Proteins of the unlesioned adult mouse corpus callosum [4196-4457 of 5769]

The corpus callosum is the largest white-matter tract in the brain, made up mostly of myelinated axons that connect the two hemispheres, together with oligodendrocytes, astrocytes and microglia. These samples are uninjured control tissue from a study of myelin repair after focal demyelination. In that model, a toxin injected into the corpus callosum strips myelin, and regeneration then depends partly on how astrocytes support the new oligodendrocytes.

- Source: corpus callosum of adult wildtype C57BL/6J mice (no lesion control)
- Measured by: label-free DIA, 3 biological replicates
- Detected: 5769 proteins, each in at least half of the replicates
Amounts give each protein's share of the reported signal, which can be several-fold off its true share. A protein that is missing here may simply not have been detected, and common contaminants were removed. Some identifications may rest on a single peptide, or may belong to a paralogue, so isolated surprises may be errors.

gene,accession,description,share (ppm),found in
Sntb2,Q61235,Beta-2-syntrophin,3,3/3
Wdr41,Q3UDP0,WD repeat-containing protein 41,3,3/3
Zwint,Q9CQU5,Outer kinetochore KNL1 complex subunit ZWINT,3,3/3
Ccdc25,Q78PG9,Coiled-coil domain-containing protein 25,3,3/3
Usp39,Q3TIX9,Ubiquitin carboxyl-terminal hydrolase 39,3,3/3
Fbln5,Q9WVH9,Fibulin-5,3,3/3
Miga1,Q4QQM5,Mitoguardin 1,3,3/3
Rragd,Q7TT45,Ras-related GTP-binding protein D,2.9,3/3
Selenoo,Q9DBC0,"Protein adenylyltransferase SelO, mitochondrial",2.9,3/3
Ppp1r14b,Q62084,Protein phosphatase 1 regulatory subunit 14B,2.9,3/3
Mertk,Q60805,Tyrosine-protein kinase Mer,2.9,3/3
Pir,Q9D711,Pirin,2.9,3/3
Ddx3y,Q62095,ATP-dependent RNA helicase DDX3Y,2.9,3/3
Bmpr2,O35607,Bone morphogenetic protein receptor type-2,2.9,3/3
Pdlim4,P70271,PDZ and LIM domain protein 4,2.9,3/3
Pnliprp1,Q5BKQ4,Inactive pancreatic lipase-related protein 1,2.9,3/3
Bag2,Q91YN9,BAG family molecular chaperone regulator 2,2.9,3/3
Kcnj9,P48543,G protein-activated inward rectifier potassium channel 3,2.9,3/3
Tesc,Q9JKL5,Calcineurin B homologous protein 3,2.9,3/3
Sec16a,E9QAT4,Protein transport protein Sec16A,2.9,3/3
Tmem258,P61166,Dolichyl-diphosphooligosaccharide--protein glycosyltransferase subunit TMEM258,2.9,3/3
Dhx57,Q6P5D3,Putative ATP-dependent RNA helicase DHX57,2.9,3/3
Ppp1r11,Q8K1L5,E3 ubiquitin-protein ligase PPP1R11,2.9,3/3
Pik3ca,P42337,"Phosphatidylinositol 4,5-bisphosphate 3-kinase catalytic subunit alpha isoform",2.9,3/3
Vti1a,O89116,Vesicle transport through interaction with t-SNAREs homolog 1A,2.9,3/3
Tbc1d22a,Q8R5A6,TBC1 domain family member 22A,2.9,3/3
Agpat5,Q9D1E8,1-acyl-sn-glycerol-3-phosphate acyltransferase epsilon,2.9,3/3
Dock5,B2RY04,Dedicator of cytokinesis protein 5,2.9,3/3
Dcun1d2,Q8BZJ7,DCN1-like protein 2,2.9,3/3
Exd2,Q8VEG4,Exonuclease 3'-5' domain-containing protein 2,2.9,3/3
Sdf2l1,Q9ESP1,Stromal cell-derived factor 2-like protein 1,2.9,3/3
Mettl13,Q91YR5,eEF1A lysine and N-terminal methyltransferase,2.8,3/3
Icmt,Q9EQK7,Protein-S-isoprenylcysteine O-methyltransferase,2.8,3/3
Afg1l,Q3V384,AFG1-like ATPase,2.8,3/3
Custos,Q3UY34,Protein CUSTOS,2.8,3/3
Lum,P51885,Lumican,2.8,3/3
Nenf,Q9CQ45,Neudesin,2.8,3/3
Tmem14c,Q9CQN6,Transmembrane protein 14C,2.8,3/3
Sntb1,Q99L88,Beta-1-syntrophin,2.8,3/3
Lrrtm2,Q8BGA3,Leucine-rich repeat transmembrane neuronal protein 2,2.8,3/3
Pfdn4,E9Q6U4,Prefoldin subunit 4,2.8,3/3
Nfib,P97863,Nuclear factor 1 B-type,2.8,3/3
Serpina1b,P22599,Alpha-1-antitrypsin 1-2,2.8,3/3
Slc25a19,Q9DAM5,Mitochondrial thiamine pyrophosphate carrier,2.8,3/3
Actl6a,Q9Z2N8,Actin-like protein 6A,2.8,3/3
Fermt3,Q8K1B8,Fermitin family homolog 3,2.8,3/3
Bri3bp,Q8BXV2,BRI3-binding protein,2.8,3/3
Hdhd5,Q91WM2,Haloacid dehalogenase-like hydrolase domain-containing 5,2.8,3/3
Supt16h,Q920B9,FACT complex subunit SPT16,2.8,3/3
Nck1,Q99M51,SH2/SH3 adapter protein Nck1,2.8,3/3
Nes,Q6P5H2,Nestin,2.8,3/3
Cyp2s1,Q9DBX6,Cytochrome P450 2S1,2.8,3/3
Sec61a1,P61620,Protein transport protein Sec61 subunit alpha isoform 1,2.8,3/3
Dnajb14,Q149L6,DnaJ homolog subfamily B member 14,2.8,3/3
Cdk5rap3,Q99LM2,CDK5 regulatory subunit-associated protein 3,2.8,3/3
Cystm1,Q8K353,Cysteine-rich and transmembrane domain-containing protein 1,2.8,3/3
Cds1,P98191,Phosphatidate cytidylyltransferase 1,2.8,3/3
Thoc3,Q8VE80,THO complex subunit 3,2.8,3/3
Pcbd2,Q9CZL5,Pterin-4-alpha-carbinolamine dehydratase 2,2.8,3/3
Arhgef17,Q80U35,Rho guanine nucleotide exchange factor 17,2.8,3/3
Cyth3,O08967,Cytohesin-3,2.7,3/3
Hist2h2aa1,Q6GSS7,Histone H2A type 2-A,2.7,3/3
Ajap1,A2ALI5,Adherens junction-associated protein 1,2.7,3/3
Prmt3,Q922H1,Protein arginine N-methyltransferase 3,2.7,3/3
Cc2d1b,Q8BRN9,Coiled-coil and C2 domain-containing protein 1B,2.7,3/3
Fbxl20,Q9CZV8,F-box/LRR-repeat protein 20,2.7,3/3
Tmem177,Q8BPE4,Transmembrane protein 177,2.7,3/3
Nova1,Q9JKN6,RNA-binding protein Nova-1,2.7,3/3
Napepld,Q8BH82,N-acyl-phosphatidylethanolamine-hydrolyzing phospholipase D,2.7,3/3
Scpep1,Q920A5,Retinoid-inducible serine carboxypeptidase,2.7,3/3
Lclat1,Q3UN02,Lysocardiolipin acyltransferase 1,2.7,3/3
Cyb5r4,Q3TDX8,Cytochrome b5 reductase 4,2.7,3/3
Fkbp5,Q64378,Peptidyl-prolyl cis-trans isomerase FKBP5,2.7,3/3
Usp31,E9Q6Y8,Ubiquitin-specific peptidase 31,2.7,3/3
Dhcr24,Q8VCH6,Delta(24)-sterol reductase,2.7,3/3
Sec63,Q8VHE0,Translocation protein SEC63 homolog,2.7,3/3
Pcsk2,P21661,Neuroendocrine convertase 2,2.7,3/3
Bpnt2,Q80V26,"Golgi-resident adenosine 3',5'-bisphosphate 3'-phosphatase",2.7,3/3
Ttyh2,Q3TH73,Protein tweety homolog 2,2.7,3/3
Plrg1,Q922V4,Pleiotropic regulator 1,2.7,3/3
Bok,O35425,Bcl-2-related ovarian killer protein,2.7,3/3
Rmnd5a,Q80YQ8,E3 ubiquitin-protein ligase RMND5A,2.7,3/3
Q3UE31,Q3UE31,Uncharacterized protein KIAA0930 homolog,2.7,3/3
G6pc3,Q6NSQ9,Glucose-6-phosphatase 3,2.7,3/3
Mfsd6,Q8CBH5,Major facilitator superfamily domain-containing protein 6,2.7,3/3
Nipa1,Q8BHK1,Magnesium transporter NIPA1,2.7,3/3
Fads1,Q920L1,Acyl-CoA (8-3)-desaturase,2.7,3/3
Cfdp1,O88271,Craniofacial development protein 1,2.7,3/3
Znf326,O88291,DBIRD complex subunit ZNF326,2.7,3/3
Thyn1,Q91YJ3,Thymocyte nuclear protein 1,2.7,3/3
Plxdc2,Q9DC11,Plexin domain-containing protein 2,2.7,3/3
Lrba,Q9ESE1,Lipopolysaccharide-responsive and beige-like anchor protein,2.7,3/3
Tmem205,Q91XE8,Transmembrane protein 205,2.6,3/3
Marcksl1,P28667,MARCKS-related protein,2.6,3/3
Prp4k,Q61136,Serine/threonine-protein kinase PRP4 homolog,2.6,3/3
Pnck,Q9QYK9,Calcium/calmodulin-dependent protein kinase type 1B,2.6,3/3
Grip2,E0CXE0,Glutamate receptor-interacting protein 2,2.6,3/3
Tmed8,Q3UHI4,Protein TMED8,2.6,3/3
Nudcd1,Q6PIP5,NudC domain-containing protein 1,2.6,3/3
Fbxw11,Q5SRY7,F-box/WD repeat-containing protein 11,2.6,3/3
Gna12,P27600,Guanine nucleotide-binding protein subunit alpha-12,2.6,3/3
Cxadr,P97792,Coxsackievirus and adenovirus receptor homolog,2.6,3/3
Bscl2,Q9Z2E9,Seipin,2.6,3/3
Sumo1,P63166,Small ubiquitin-related modifier 1,2.6,3/3
Timm10,P62073,Mitochondrial import inner membrane translocase subunit Tim10,2.6,3/3
Nxn,P97346,Nucleoredoxin,2.6,3/3
Camlg,P49070,Guided entry of tail-anchored proteins factor CAMLG,2.6,3/3
Smad2/Smad3/Smad9,Q62432,Mothers against decapentaplegic homolog 2,2.6,3/3
Map4k4,P97820,Mitogen-activated protein kinase kinase kinase kinase 4,2.6,3/3
Gfra2,O08842,GDNF family receptor alpha-2,2.6,3/3
Trappc13,Q3TIR1,Trafficking protein particle complex subunit 13,2.6,3/3
Smpd2,O70572,Sphingomyelin phosphodiesterase 2,2.6,3/3
Aars2,Q14CH7,"Alanine--tRNA ligase, mitochondrial",2.6,3/3
Trp53i11,Q4QQM4,Tumor protein p53-inducible protein 11,2.6,3/3
Hdac4,Q6NZM9,Histone deacetylase 4,2.6,3/3
Smad4,P97471,Mothers against decapentaplegic homolog 4,2.6,3/3
Adcy3,Q8VHH7,Adenylate cyclase type 3,2.6,3/3
Shfl,Q8CAK3,Shiftless antiviral inhibitor of ribosomal frameshifting protein homolog,2.6,3/3
Sorcs3,Q8VI51,VPS10 domain-containing receptor SorCS3,2.6,3/3
Tmem47,Q9JJG6,Transmembrane protein 47,2.6,3/3
Fam91a1,Q3UVG3,Protein FAM91A1,2.6,3/3
Amigo1,Q80ZD8,Amphoterin-induced protein 1,2.6,3/3
Agps,Q8C0I1,"Alkyldihydroxyacetonephosphate synthase, peroxisomal",2.6,3/3
Spcs3,Q6ZWQ7,Signal peptidase complex subunit 3,2.6,3/3
Rabac1,Q9Z0S9,Prenylated Rab acceptor protein 1,2.6,3/3
Ppat,Q8CIH9,Amidophosphoribosyltransferase,2.6,3/3
Lamp5,Q9D387,Lysosome-associated membrane glycoprotein 5,2.6,3/3
Cox15,Q8BJ03,Heme A synthase COX15,2.6,3/3
Alg1,Q921Q3,Chitobiosyldiphosphodolichol beta-mannosyltransferase,2.6,3/3
Llgl2,Q3TJ91,LLGL scribble cell polarity complex component 2,2.6,3/3
Coa7,Q921H9,Cytochrome c oxidase assembly factor 7,2.5,3/3
Clptm1l,Q8BXA5,Lipid scramblase CLPTM1L,2.5,3/3
Dzank1,Q8C008,Double zinc ribbon and ankyrin repeat-containing protein 1,2.5,3/3
Srpk1,O70551,SRSF protein kinase 1,2.5,3/3
Sqor,Q9R112,"Sulfide:quinone oxidoreductase, mitochondrial",2.5,3/3
Nup43,P59235,Nucleoporin Nup43,2.5,3/3
Angel2,Q8K1C0,Protein angel homolog 2,2.5,3/3
Gpc6,Q9R087,Glypican-6,2.5,3/3
Dolpp1,Q9JMF7,Dolichyldiphosphatase 1,2.5,3/3
Ankrd34b,Q3UUF8,Ankyrin repeat domain-containing protein 34B,2.5,3/3
Dgkd,E9PUQ8,Diacylglycerol kinase delta,2.5,3/3
Ctsz,Q9WUU7,Cathepsin Z,2.5,3/3
Tmcc2,Q80W04,Transmembrane and coiled-coil domains protein 2,2.5,3/3
Mta1,Q8K4B0,Metastasis-associated protein MTA1,2.5,3/3
Sf3b4,Q8QZY9,Splicing factor 3B subunit 4,2.5,3/3
Dtnb,O70585,Dystrobrevin beta,2.5,3/3
Jph4,Q80WT0,Junctophilin-4,2.5,3/3
Dyrk1a,Q61214,Dual specificity tyrosine-phosphorylation-regulated kinase 1A,2.5,3/3
Lmf2,Q8C3X8,Lipase maturation factor 2,2.5,3/3
Tbk1,Q9WUN2,Serine/threonine-protein kinase TBK1,2.5,3/3
Lmtk2,Q3TYD6,Serine/threonine-protein kinase LMTK2,2.5,3/3
Tor1a,Q9ER39,Torsin-1A,2.5,3/3
Cntn3,Q07409,Contactin-3,2.5,3/3
Gpc5,Q8CAL5,Glypican-5,2.5,3/3
Smarca5,Q91ZW3,SWI/SNF-related matrix-associated actin-dependent regulator of chromatin subfamily A member 5,2.5,3/3
Mrpl44,Q9CY73,Large ribosomal subunit protein mL44,2.5,3/3
Acbd5,Q5XG73,Acyl-CoA-binding domain-containing protein 5,2.4,3/3
Mrpl14,Q9D1I6,Large ribosomal subunit protein uL14m,2.4,3/3
Gstt1,Q64471,Glutathione S-transferase theta-1,2.4,3/3
Aftph,Q80WT5,Aftiphilin,2.4,3/3
Plaat3,Q8R3U1,Phospholipase A and acyltransferase 3,2.4,3/3
Cacna1c,Q01815,Voltage-dependent L-type calcium channel subunit alpha-1C,2.4,3/3
Slc5a7,Q8BGY9,High affinity choline transporter 1,2.4,3/3
Lrrtm4,Q80XG9,Leucine-rich repeat transmembrane neuronal protein 4,2.4,3/3
Uqcc2,Q9CQY6,Ubiquinol-cytochrome c reductase complex assembly factor 2,2.4,3/3
Gatad2b,Q8VHR5,Transcriptional repressor p66-beta,2.4,3/3
Slc5a3,Q9JKZ2,Sodium/myo-inositol cotransporter,2.4,3/3
Snx17,Q8BVL3,Sorting nexin-17,2.4,3/3
Cyp2j6,O54750,Cytochrome P450 2J6,2.4,3/3
Nucb2,P81117,Nucleobindin-2,2.4,3/3
Pelp1,Q9DBD5,"Proline-, glutamic acid- and leucine-rich protein 1",2.4,3/3
Hspa14,Q99M31,Heat shock 70 kDa protein 14,2.4,3/3
Rab3ip,Q68EF0,Rab-3A-interacting protein,2.4,3/3
Sart1,Q9Z315,U4/U6.U5 tri-snRNP-associated protein 1,2.4,3/3
Klhl9/Klhl13,Q6ZPT1,Kelch-like protein 9,2.4,3/3
Chchd10,Q7TNL9,Coiled-coil-helix-coiled-coil-helix domain-containing 10,2.4,3/3
Ikbkg,O88522,NF-kappa-B essential modulator,2.4,3/3
Ltn1,Q6A009,E3 ubiquitin-protein ligase listerin,2.4,3/3
Csnk1e,Q9JMK2,Casein kinase I isoform epsilon,2.4,3/3
Frmd4a,Q8BIE6,FERM domain-containing protein 4A,2.4,3/3
Atrx,Q61687,Transcriptional regulator ATRX,2.4,3/3
Xpr1,Q9Z0U0,Solute carrier family 53 member 1,2.4,3/3
Ptgs1,P22437,Prostaglandin G/H synthase 1,2.4,3/3
P2ry12,Q9CPV9,P2Y purinoceptor 12,2.4,3/3
Dab1,P97318,Disabled homolog 1,2.4,3/3
Olfm3,P63056,Noelin-3,2.4,3/3
Tmem63b,Q3TWI9,Mechanosensitive cation channel TMEM63B,2.4,3/3
Prelid3a,Q8VE85,PRELI domain containing protein 3A,2.4,3/3
Cdkn2aip,Q8BI72,CDKN2A-interacting protein,2.3,3/3
Mrpl9,Q99N94,Large ribosomal subunit protein bL9m,2.3,3/3
Pdcl,Q9DBX2,Phosducin-like protein,2.3,3/3
Ggact,Q923B0,Gamma-glutamylaminecyclotransferase,2.3,3/3
Wwox,Q91WL8,WW domain-containing oxidoreductase,2.3,3/3
Cfap20,Q8BTU1,Cilia- and flagella-associated protein 20,2.3,3/3
Ccdc124,Q9D8X2,Coiled-coil domain-containing protein 124,2.3,3/3
Dhrs13,Q5SS80,Dehydrogenase/reductase SDR family member 13,2.3,3/3
Lsm5,P62322,U6 snRNA-associated Sm-like protein LSm5,2.3,3/3
Arsg,Q3TYD4,Arylsulfatase G,2.3,3/3
Pde8a,O88502,"High affinity cAMP-specific and IBMX-insensitive 3',5'-cyclic phosphodiesterase 8A",2.3,3/3
Fdx2,Q9CPW2,"Ferredoxin-2, mitochondrial",2.3,3/3
Oxa1l,Q8BGA9,Mitochondrial inner membrane protein OXA1L,2.3,3/3
Rexo2,Q9D8S4,"Oligoribonuclease, mitochondrial",2.3,3/3
Drap1,Q9D6N5,Dr1-associated corepressor,2.3,3/3
Rcn1,Q05186,Reticulocalbin-1,2.3,3/3
Poglut1,Q8BYB9,Protein O-glucosyltransferase 1,2.3,3/3
Znfx1,Q8R151,NFX1-type zinc finger-containing protein 1,2.3,3/3
Qrich1,Q3UA37,Transcriptional regulator QRICH1,2.3,3/3
Pam16,Q9CQV1,Mitochondrial import inner membrane translocase subunit TIM16,2.3,3/3
Myo1e,E9Q634,Unconventional myosin-Ie,2.3,3/3
Prex2,Q3LAC4,"Phosphatidylinositol 3,4,5-trisphosphate-dependent Rac exchanger 2 protein",2.3,3/3
Cnnm3,Q32NY4,Metal transporter CNNM3,2.3,3/3
Asic1,Q6NXK8,Acid-sensing ion channel 1,2.3,3/3
Akr1b8,P45377,Aldose reductase-related protein 2,2.3,3/3
Gbp2,Q9Z0E6,Guanylate-binding protein 2,2.3,3/3
Krt18,P05784,"Keratin, type I cytoskeletal 18",2.3,3/3
Lingo2,Q3URE9,Leucine-rich repeat and immunoglobulin-like domain-containing nogo receptor-interacting protein 2,2.3,3/3
Snx14,Q8BHY8,Sorting nexin-14,2.3,3/3
Aamp,J3QN89,Angio-associated migratory protein,2.2,3/3
Lrfn4,Q80XU8,Leucine-rich repeat and fibronectin type-III domain-containing protein 4,2.2,3/3
Parl,Q5XJY4,"Presenilin-associated rhomboid-like protein, mitochondrial",2.2,3/3
Phldb1,Q6PDH0,Pleckstrin homology-like domain family B member 1,2.2,3/3
Chtop,Q9CY57,Chromatin target of PRMT1 protein,2.2,3/3
Maea,Q4VC33,E3 ubiquitin-protein transferase MAEA,2.2,3/3
Luc7l3,Q5SUF2,Luc7-like protein 3,2.2,3/3
Nckap1l,Q8K1X4,Nck-associated protein 1-like,2.2,3/3
Tiam1,Q60610,Rho guanine nucleotide exchange factor TIAM1,2.2,3/3
Pum2,Q80U58,Pumilio homolog 2,2.2,3/3
Oxnad1,Q8VE38,Oxidoreductase NAD-binding domain-containing protein 1,2.2,3/3
Lyz2,P08905,Lysozyme C-2,2.2,3/3
Asph,Q8BSY0,Aspartyl/asparaginyl beta-hydroxylase,2.2,3/3
Necap2,Q9D1J1,Adaptin ear-binding coat-associated protein 2,2.2,3/3
Rbm8a,Q9CWZ3,RNA-binding protein 8A,2.2,3/3
Tns3,Q5SSZ5,Tensin-3,2.2,3/3
Aida,Q8C4Q6,"Axin interactor, dorsalization-associated protein",2.2,3/3
Zdhhc17,Q80TN5,Palmitoyltransferase ZDHHC17,2.2,3/3
Cth,Q8VCN5,Cystathionine gamma-lyase,2.2,3/3
Cutc,Q9D8X1,Copper homeostasis protein cutC homolog,2.2,3/3
Ankib1,Q6ZPS6,Ankyrin repeat and IBR domain-containing protein 1,2.2,3/3
Fbxo24,Q9D417,F-box only protein 24,2.2,2/3
Nav1,Q8CH77,Neuron navigator 1,2.2,3/3
Fibcd1,A2AV25,Fibrinogen C domain-containing protein 1,2.2,3/3
Snx24,Q9CRB0,Sorting nexin-24,2.2,3/3
Pcid2,Q8BFV2,PCI domain-containing protein 2,2.2,3/3
Rusf1,Q91W34,RUS family member 1,2.2,3/3
Ubash3b,Q8BGG7,Ubiquitin-associated and SH3 domain-containing protein B,2.2,3/3
Xpnpep3,B7ZMP1,Xaa-Pro aminopeptidase 3,2.2,3/3
Grn,P28798,Progranulin,2.2,3/3
Erlec1,Q8VEH8,Endoplasmic reticulum lectin 1,2.2,3/3
Cnot10,Q8BH15,CCR4-NOT transcription complex subunit 10,2.2,3/3
Magee1,Q6PCZ4,Melanoma-associated antigen E1,2.2,3/3
Uvrag,Q8K245,UV radiation resistance-associated protein,2.2,3/3
Ca5b,Q9QZA0,"Carbonic anhydrase 5B, mitochondrial",2.2,3/3
Msh2,P43247,DNA mismatch repair protein Msh2,2.2,3/3
Prkab1,Q9R078,5'-AMP-activated protein kinase subunit beta-1,2.2,3/3
Pde8b,E9Q4S1,"High affinity cAMP-specific and IBMX-insensitive 3',5'-cyclic phosphodiesterase 8B",2.2,3/3
Tmem126b,Q9D1R1,"Complex I assembly factor TMEM126B, mitochondrial",2.2,3/3
Nup98,Q6PFD9,Nuclear pore complex protein Nup98-Nup96,2.2,3/3
Ube2b,P63147,Ubiquitin-conjugating enzyme E2 B,2.2,3/3
Nudt4,Q8R2U6,Diphosphoinositol polyphosphate phosphohydrolase 2,2.2,3/3
Ints3,Q7TPD0,Integrator complex subunit 3,2.2,3/3
Cisd3,B1AR13,"CDGSH iron-sulfur domain-containing protein 3, mitochondrial",2.1,3/3
Eny2,Q9JIX0,Transcription and mRNA export factor ENY2,2.1,3/3